Title: Oryza sativa Os02g0612800 protein (Os02g0612800)

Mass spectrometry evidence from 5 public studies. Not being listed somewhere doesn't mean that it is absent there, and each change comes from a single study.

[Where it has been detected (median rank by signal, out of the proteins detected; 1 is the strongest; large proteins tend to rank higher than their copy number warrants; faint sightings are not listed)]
seedling: rank 2200 of 4200 (1 study)
seed: rank 3200 of 6000 (1 study)
leaf: rank 3800 of 7700 (4 studies, 1700 to 5200)